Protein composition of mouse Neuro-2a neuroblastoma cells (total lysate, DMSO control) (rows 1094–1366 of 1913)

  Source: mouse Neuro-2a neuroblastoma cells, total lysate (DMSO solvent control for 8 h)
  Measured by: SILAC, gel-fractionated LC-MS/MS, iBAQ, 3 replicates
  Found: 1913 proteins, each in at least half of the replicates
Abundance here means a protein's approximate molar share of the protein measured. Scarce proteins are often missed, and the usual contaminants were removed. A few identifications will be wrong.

Ociad1 (OCIA domain-containing protein 1): 45 ppm; Tmed2 (Transmembrane emp24 domain-containing protein 2): 44 ppm, found in 2 of 3; Eny2 (Transcription and mRNA export factor ENY2): 44 ppm; Dhcr7 (7-dehydrocholesterol reductase): 44 ppm; Umps (Uridine 5'-monophosphate synthase): 44 ppm; Top1 (DNA topoisomerase 1): 44 ppm; Utp11 (Probable U3 small nucleolar RNA-associated protein 11): 44 ppm; Grcc10 (Protein C10): 44 ppm; Efhd2 (EF-hand domain-containing protein D2): 44 ppm; Slc1a4 (Neutral amino acid transporter A): 43 ppm; Smpdl3b (Acid sphingomyelinase-like phosphodiesterase 3b): 43 ppm; Chp1 (Calcineurin B homologous protein 1): 43 ppm, found in 2 of 3; Gnao1 (Guanine nucleotide-binding protein G(o) subunit alpha): 43 ppm; Arf6 (ADP-ribosylation factor 6): 43 ppm, found in 2 of 3; Ubqln1 (Ubiquilin-1): 43 ppm; Gnas (Guanine nucleotide-binding protein G(s) subunit alpha isoforms XLas): 43 ppm; Mavs (Mitochondrial antiviral-signaling protein): 43 ppm; Psmg1 (Proteasome assembly chaperone 1): 43 ppm; Psme2 (Proteasome activator complex subunit 2): 43 ppm; Xpnpep1 (Xaa-Pro aminopeptidase 1): 43 ppm; Atp2b1 (Plasma membrane calcium-transporting ATPase 1): 43 ppm; Parl (Presenilin-associated rhomboid-like protein, mitochondrial): 42 ppm.
Skic8 (Superkiller complex protein 8): 42 ppm, found in 2 of 3; Atp6v1c1 (V-type proton ATPase subunit C 1): 42 ppm; Vbp1 (Prefoldin subunit 3): 42 ppm, found in 2 of 3; Bzw1 (eIF5-mimic protein 2): 42 ppm, found in 2 of 3; RTRAF (RNA transcription, translation and transport factor protein): 42 ppm; Eif5b (Eukaryotic translation initiation factor 5B): 42 ppm; Fbxo2 (F-box only protein 2): 41 ppm, found in 2 of 3; Sec31a (Protein transport protein Sec31A): 41 ppm; Txndc17 (Thioredoxin domain-containing protein 17): 41 ppm; Wdr43 (WD repeat-containing protein 43): 40 ppm; Coq6 (Ubiquinone biosynthesis monooxygenase COQ6, mitochondrial): 40 ppm; Csrp1 (Cysteine and glycine-rich protein 1): 40 ppm; Snrpb2 (U2 small nuclear ribonucleoprotein B''): 40 ppm, found in 2 of 3; Sco2 (Protein SCO2 homolog, mitochondrial): 40 ppm; G3bp2 (Ras GTPase-activating protein-binding protein 2): 40 ppm; Chlsn (Cholesin): 40 ppm, found in 2 of 3; Rab3c (Ras-related protein Rab-3C): 40 ppm; Dkc1 (H/ACA ribonucleoprotein complex subunit DKC1): 40 ppm; Hexa (Beta-hexosaminidase subunit alpha): 39 ppm; Tmed9 (Transmembrane emp24 domain-containing protein 9): 39 ppm; Hmox1 (Heme oxygenase 1): 39 ppm; Ndufb4 (NADH dehydrogenase [ubiquinone] 1 beta subcomplex subunit 4): 39 ppm, found in 2 of 3.
Pir (Pirin): 39 ppm; Slc7a1 (High affinity cationic amino acid transporter 1): 39 ppm; Msn (Moesin): 39 ppm; Hmgcs1 (Hydroxymethylglutaryl-CoA synthase, cytoplasmic): 39 ppm; Ssbp1 (Single-stranded DNA-binding protein, mitochondrial): 38 ppm, found in 2 of 3; Cab39 (Calcium-binding protein 39): 38 ppm; Mrps34 (Small ribosomal subunit protein mS34): 38 ppm; Snca (Alpha-synuclein): 38 ppm, found in 2 of 3; Abcf2 (ATP-binding cassette sub-family F member 2): 38 ppm; Ddb1 (DNA damage-binding protein 1): 38 ppm; Ufc1 (Ubiquitin-fold modifier-conjugating enzyme 1): 38 ppm, found in 2 of 3; Mtdh (Protein LYRIC): 37 ppm, found in 2 of 3; Mrpl40 (Large ribosomal subunit protein mL40): 37 ppm, found in 2 of 3; Luc7l3 (Luc7-like protein 3): 37 ppm; Agps (Alkyldihydroxyacetonephosphate synthase, peroxisomal): 37 ppm; Plin2 (Perilipin-2): 37 ppm; Ndufb10 (NADH dehydrogenase [ubiquinone] 1 beta subcomplex subunit 10): 37 ppm, found in 2 of 3; Mrpl4 (Large ribosomal subunit protein uL4m): 37 ppm; Gna11/Gna14 (Guanine nucleotide-binding protein subunit alpha-11): 37 ppm; Amfr (E3 ubiquitin-protein ligase AMFR): 37 ppm; Phf5a (PHD finger-like domain-containing protein 5A): 37 ppm; Naxe (NAD(P)H-hydrate epimerase): 37 ppm, found in 2 of 3.
Maged1 (Melanoma-associated antigen D1): 37 ppm; Cmpk1 (UMP-CMP kinase): 37 ppm; Nup93 (Nuclear pore complex protein Nup93): 36 ppm; Capns1 (Calpain small subunit 1): 36 ppm; Smarca4 (SWI/SNF-related matrix-associated actin-dependent regulator of chromatin subfamily A member 4): 36 ppm; Dctn1 (Dynactin subunit 1): 36 ppm; Copb1 (Coatomer subunit beta): 36 ppm, found in 2 of 3; Dctn3 (Dynactin subunit 3): 36 ppm; Lmnb2 (Lamin-B2): 36 ppm; Ap2a2 (AP-2 complex subunit alpha-2): 35 ppm; Mrps21 (Small ribosomal subunit protein bS21m): 35 ppm, found in 2 of 3; Ndufs1 (NADH-ubiquinone oxidoreductase 75 kDa subunit, mitochondrial): 35 ppm; Pak2 (Serine/threonine-protein kinase PAK 2): 35 ppm; Ppan (Suppressor of SWI4 1 homolog): 35 ppm; Enpp3 (Ectonucleotide pyrophosphatase/phosphodiesterase family member 3): 35 ppm; Ahsa2 (Activator of 90 kDa heat shock protein ATPase homolog 2): 35 ppm; Hsd17b4 (Peroxisomal multifunctional enzyme type 2): 35 ppm; Psap (Prosaposin): 34 ppm; Smarca5 (SWI/SNF-related matrix-associated actin-dependent regulator of chromatin subfamily A member 5): 34 ppm; Pcnp (PEST proteolytic signal-containing nuclear protein): 34 ppm, found in 2 of 3; Pitpnb (Phosphatidylinositol transfer protein beta isoform): 34 ppm; Lin7c (Protein lin-7 homolog C): 34 ppm.
Sugt1 (Protein SGT1 homolog): 34 ppm; Bclaf1 (Bcl-2-associated transcription factor 1): 34 ppm; Lamp2 (Lysosome-associated membrane glycoprotein 2): 34 ppm; Acot13 (Acyl-coenzyme A thioesterase 13): 34 ppm, found in 2 of 3; Creg1 (Protein CREG1): 34 ppm; Ncstn (Nicastrin): 33 ppm; Tmx4 (Thioredoxin-related transmembrane protein 4): 33 ppm; Tm9sf4 (Transmembrane 9 superfamily member 4): 33 ppm; Ktn1 (Kinectin): 33 ppm; Upf1 (Regulator of nonsense transcripts 1): 33 ppm; Pcmt1 (Protein-L-isoaspartate(D-aspartate) O-methyltransferase): 33 ppm, found in 2 of 3; Psmd8 (26S proteasome non-ATPase regulatory subunit 8): 33 ppm; Zbtb8os (Protein archease): 33 ppm, found in 2 of 3; Igsf8 (Immunoglobulin superfamily member 8): 32 ppm; Rpap3 (RNA polymerase II-associated protein 3): 32 ppm; Ptms (Parathymosin): 32 ppm; Coasy (Bifunctional coenzyme A synthase): 32 ppm; Vcl (Vinculin): 32 ppm; Eif1ax/Eif1a (Eukaryotic translation initiation factor 1A, X-chromosomal): 32 ppm, found in 2 of 3; Atp1a3/Atp1a2 (Sodium/potassium-transporting ATPase subunit alpha-3): 32 ppm; Pmpca (Mitochondrial-processing peptidase subunit alpha): 32 ppm; Asl (Argininosuccinate lyase): 32 ppm, found in 2 of 3.
Ak3 (GTP:AMP phosphotransferase AK3, mitochondrial): 32 ppm; Safb (Scaffold attachment factor B1): 32 ppm; Gspt1 (Eukaryotic peptide chain release factor GTP-binding subunit ERF3A): 32 ppm; Pycr1 (Pyrroline-5-carboxylate reductase 1, mitochondrial): 32 ppm; Vasp (Vasodilator-stimulated phosphoprotein): 32 ppm, found in 2 of 3; Acads (Short-chain specific acyl-CoA dehydrogenase, mitochondrial): 32 ppm; Yif1b (Protein YIF1B): 32 ppm, found in 2 of 3; Uhrf1 (E3 ubiquitin-protein ligase UHRF1): 32 ppm; Timm29 (Mitochondrial import inner membrane translocase subunit Tim29): 32 ppm, found in 2 of 3; Cmss1 (Protein CMSS1): 32 ppm; Pigt (GPI-anchor transamidase component PIGT): 31 ppm; Smc4 (Structural maintenance of chromosomes protein 4): 31 ppm, found in 2 of 3; Ap3m1 (AP-3 complex subunit mu-1): 31 ppm, found in 2 of 3; Ubl4a (Ubiquitin-like protein 4A): 31 ppm; Dimt1 (Dimethyladenosine transferase): 31 ppm, found in 2 of 3; Fam162a (Protein FAM162A): 31 ppm, found in 2 of 3; Letm1 (Mitochondrial proton/calcium exchanger protein): 31 ppm; Fdxr (NADPH:adrenodoxin oxidoreductase, mitochondrial): 31 ppm, found in 2 of 3; Snrnp40 (U5 small nuclear ribonucleoprotein 40 kDa protein): 31 ppm, found in 2 of 3; Poglut2 (Protein O-glucosyltransferase 2): 31 ppm, found in 2 of 3; Rrm1 (Ribonucleoside-diphosphate reductase large subunit): 30 ppm; Wdr77 (Methylosome protein WDR77): 30 ppm, found in 2 of 3.
Me1 (NADP-dependent malic enzyme): 30 ppm; Mrpl9 (Large ribosomal subunit protein bL9m): 30 ppm; Uso1 (General vesicular transport factor p115): 30 ppm; Txndc5 (Thioredoxin domain-containing protein 5): 30 ppm; Mak16 (Protein MAK16 homolog): 30 ppm; H2-D1 (H-2 class I histocompatibility antigen, D-D alpha chain): 30 ppm; Nup43 (Nucleoporin Nup43): 29 ppm; Mpc2 (Mitochondrial pyruvate carrier 2): 29 ppm, found in 2 of 3; Thrap3 (Thyroid hormone receptor-associated protein 3): 29 ppm; Clptm1 (Putative lipid scramblase CLPTM1): 29 ppm; Dazap1 (DAZ-associated protein 1): 29 ppm, found in 2 of 3; Ampd2 (AMP deaminase 2): 29 ppm; Cd151 (CD151 antigen): 29 ppm; Cbx5 (Chromobox protein homolog 5): 29 ppm; Xpot (Exportin-T): 29 ppm, found in 2 of 3; Acadm (Medium-chain specific acyl-CoA dehydrogenase, mitochondrial): 29 ppm; Lyar (Cell growth-regulating nucleolar protein): 29 ppm; Ddx6 (Probable ATP-dependent RNA helicase DDX6): 29 ppm; Mxra7 (Matrix-remodeling-associated protein 7): 29 ppm; Acad9 (Complex I assembly factor ACAD9, mitochondrial): 28 ppm; Sf3a1 (Splicing factor 3A subunit 1): 28 ppm; Mrps23 (Small ribosomal subunit protein mS23): 28 ppm.
Dnajc11 (DnaJ homolog subfamily C member 11): 28 ppm; Poldip3 (Polymerase delta-interacting protein 3): 28 ppm; Mrpl15 (Large ribosomal subunit protein uL15m): 28 ppm; Thop1 (Thimet oligopeptidase): 28 ppm; Eif4g3 (Eukaryotic translation initiation factor 4 gamma 3): 28 ppm; Tmem164 (Transmembrane protein 164): 27 ppm, found in 2 of 3; Hibch (3-hydroxyisobutyryl-CoA hydrolase, mitochondrial): 27 ppm; Polr2e (DNA-directed RNA polymerases I, II, and III subunit RPABC1): 27 ppm; Lpcat3 (Lysophospholipid acyltransferase 5): 27 ppm; Mcm4 (DNA replication licensing factor MCM4): 27 ppm; Chd4 (Chromodomain-helicase-DNA-binding protein 4): 27 ppm; Acin1 (Apoptotic chromatin condensation inducer in the nucleus): 27 ppm; Akr1b7 (Aldo-keto reductase family 1 member B7): 27 ppm; Eif2s2 (Eukaryotic translation initiation factor 2 subunit 2): 27 ppm, found in 2 of 3; Mtx1 (Metaxin-1): 27 ppm; Gpaa1 (GPI-anchor transamidase component GPAA1): 27 ppm; Ythdf3 (YTH domain-containing family protein 3): 26 ppm, found in 2 of 3; Acsl1 (Long-chain-fatty-acid--CoA ligase 1): 26 ppm; Guk1 (Guanylate kinase): 26 ppm, found in 2 of 3; Map4 (Microtubule-associated protein 4): 26 ppm; Ech1 (Delta(3,5)-Delta(2,4)-dienoyl-CoA isomerase, mitochondrial): 26 ppm; Tsnax (Translin-associated protein X): 26 ppm.
Cyp51a1 (Lanosterol 14-alpha demethylase): 26 ppm; Mrpl14 (Large ribosomal subunit protein uL14m): 26 ppm; Rae1 (mRNA export factor): 26 ppm, found in 2 of 3; Nubp2 (Cytosolic Fe-S cluster assembly factor NUBP2): 26 ppm; Galk1 (Galactokinase): 25 ppm; Dync1i2 (Cytoplasmic dynein 1 intermediate chain 2): 25 ppm, found in 2 of 3; Rrp7a (Ribosomal RNA-processing protein 7 homolog A): 25 ppm, found in 2 of 3; Ptges2 (Prostaglandin E synthase 2): 25 ppm; Yars2 (Tyrosine--tRNA ligase, mitochondrial): 25 ppm; Cul3 (Cullin-3): 25 ppm; Rab8a/Rab13 (Ras-related protein Rab-8A): 25 ppm, found in 2 of 3; Alg2 (Alpha-1,3/1,6-mannosyltransferase ALG2): 25 ppm; Pld3 (5'-3' exonuclease PLD3): 25 ppm, found in 2 of 3; Ugp2 (UTP--glucose-1-phosphate uridylyltransferase): 25 ppm; Ppp1r7 (Protein phosphatase 1 regulatory subunit 7): 25 ppm; Dbnl (Drebrin-like protein): 25 ppm, found in 2 of 3; Bnip1 (Vesicle transport protein SEC20): 25 ppm, found in 2 of 3; Larp4 (La-related protein 4): 24 ppm; Stat3 (Signal transducer and activator of transcription 3): 24 ppm; Gdpd1 (Lysophospholipase D GDPD1): 24 ppm, found in 2 of 3; Ppp6c (Serine/threonine-protein phosphatase 6 catalytic subunit): 24 ppm; Memo1 (Protein MEMO1): 24 ppm.
Ndufa8 (NADH dehydrogenase [ubiquinone] 1 alpha subcomplex subunit 8): 24 ppm, found in 2 of 3; Pfas (Phosphoribosylformylglycinamidine synthase): 24 ppm; Kpna1/Kpna6 (Importin subunit alpha-5): 24 ppm; Dhodh (Dihydroorotate dehydrogenase (quinone), mitochondrial): 24 ppm; Hsd17b7 (3-keto-steroid reductase/17-beta-hydroxysteroid dehydrogenase 7): 24 ppm; Idh3g (Isocitrate dehydrogenase [NAD] subunit gamma 1, mitochondrial): 24 ppm; Rbm25 (RNA-binding protein 25): 24 ppm; Pygb (Glycogen phosphorylase, brain form): 24 ppm; Mrps9 (Small ribosomal subunit protein uS9m): 24 ppm; Sigmar1 (Sigma non-opioid intracellular receptor 1): 23 ppm, found in 2 of 3; Ndufs6 (NADH dehydrogenase [ubiquinone] iron-sulfur protein 6, mitochondrial): 23 ppm, found in 2 of 3; Brix1 (Ribosome biogenesis protein BRX1 homolog): 23 ppm; Vps25 (Vacuolar protein-sorting-associated protein 25): 23 ppm, found in 2 of 3; Nup50 (Nuclear pore complex protein Nup50): 23 ppm, found in 2 of 3; Morf4l2 (Mortality factor 4-like protein 2): 23 ppm; Nif3l1 (NIF3-like protein 1): 23 ppm; Tnik/Mink1 (Traf2 and NCK-interacting protein kinase): 23 ppm, found in 2 of 3; Lima1 (LIM domain and actin-binding protein 1): 23 ppm; Pafah1b3 (Platelet-activating factor acetylhydrolase IB subunit alpha1): 23 ppm; Nup155 (Nuclear pore complex protein Nup155): 23 ppm; Syngr2 (Synaptogyrin-2): 23 ppm, found in 2 of 3; Fkbp10 (Peptidyl-prolyl cis-trans isomerase FKBP10): 23 ppm, found in 2 of 3.
Rpa2 (Replication protein A 32 kDa subunit): 23 ppm, found in 2 of 3; Dhrs7 (Dehydrogenase/reductase SDR family member 7): 23 ppm, found in 2 of 3; Pno1 (RNA-binding protein PNO1): 23 ppm; Napa (Alpha-soluble NSF attachment protein): 23 ppm; Slc2a1 (Solute carrier family 2, facilitated glucose transporter member 1): 23 ppm; Cbx1 (Chromobox protein homolog 1): 23 ppm, found in 2 of 3; Mrps2 (Small ribosomal subunit protein uS2m): 22 ppm; Ddx56 (Probable ATP-dependent RNA helicase DDX56): 22 ppm; Yme1l1 (ATP-dependent zinc metalloprotease YME1L1): 22 ppm; Nmt2 (Glycylpeptide N-tetradecanoyltransferase 2): 22 ppm, found in 2 of 3; Myo1b (Unconventional myosin-Ib): 22 ppm; Stx8 (Syntaxin-8): 22 ppm; Ndufv2 (NADH dehydrogenase [ubiquinone] flavoprotein 2, mitochondrial): 22 ppm, found in 2 of 3; Nes (Nestin): 22 ppm; Eif2b2 (Translation initiation factor eIF2B subunit beta): 22 ppm, found in 2 of 3; Nxf1 (Nuclear RNA export factor 1): 21 ppm; Enoph1 (Enolase-phosphatase E1): 21 ppm; Nedd8 (Ubiquitin-like protein NEDD8): 21 ppm, found in 2 of 3; Nsdhl (Sterol-4-alpha-carboxylate 3-dehydrogenase, decarboxylating): 21 ppm; Cops5 (COP9 signalosome complex subunit 5): 21 ppm; Tmem214 (Transmembrane protein 214): 21 ppm; Ssrp1 (FACT complex subunit SSRP1): 21 ppm, found in 2 of 3.
Ptpa (Serine/threonine-protein phosphatase 2A activator): 21 ppm; Srp68 (Signal recognition particle subunit SRP68): 21 ppm; As3mt (Arsenite methyltransferase): 21 ppm; Ndufa6 (NADH dehydrogenase [ubiquinone] 1 alpha subcomplex subunit 6): 21 ppm; Smarcd1 (SWI/SNF-related matrix-associated actin-dependent regulator of chromatin subfamily D member 1): 21 ppm, found in 2 of 3; Wdr1 (WD repeat-containing protein 1): 21 ppm; Rfc3 (Replication factor C subunit 3): 21 ppm, found in 2 of 3; Cdk2 (Cyclin-dependent kinase 2): 21 ppm; Mrpl1 (Large ribosomal subunit protein uL1m): 20 ppm, found in 2 of 3; Tpd52 (Tumor protein D52): 20 ppm, found in 2 of 3; Ublcp1 (Ubiquitin-like domain-containing CTD phosphatase 1): 20 ppm; Slc39a7 (Zinc transporter SLC39A7): 20 ppm, found in 2 of 3; Mob4 (MOB-like protein phocein): 20 ppm, found in 2 of 3; Actr1a (Alpha-centractin): 20 ppm, found in 2 of 3; Isoc2a (Isochorismatase domain-containing protein 2A): 20 ppm; Celf1 (CUGBP Elav-like family member 1): 20 ppm, found in 2 of 3; Rpp30 (Ribonuclease P protein subunit p30): 20 ppm; Ppa2 (Inorganic pyrophosphatase 2, mitochondrial): 20 ppm; Nomo1 (BOS complex subunit NOMO1): 20 ppm; Psmd1 (26S proteasome non-ATPase regulatory subunit 1): 20 ppm; Cds2 (Phosphatidate cytidylyltransferase 2): 19 ppm, found in 2 of 3; Ecpas (Proteasome adapter and scaffold protein ECM29): 19 ppm.
Stub1 (E3 ubiquitin-protein ligase CHIP): 19 ppm, found in 2 of 3; Pigu (GPI-anchor transamidase component PIGU): 19 ppm, found in 2 of 3; Pnpt1 (Polyribonucleotide nucleotidyltransferase 1, mitochondrial): 19 ppm; Ap1m1 (AP-1 complex subunit mu-1): 19 ppm, found in 2 of 3; Ndufa10 (NADH dehydrogenase [ubiquinone] 1 alpha subcomplex subunit 10, mitochondrial): 19 ppm; Asah1 (Acid ceramidase): 19 ppm; Nat10 (RNA cytidine acetyltransferase): 19 ppm; Cbr3 (Carbonyl reductase [NADPH] 3): 19 ppm, found in 2 of 3; Strap (Serine-threonine kinase receptor-associated protein): 19 ppm.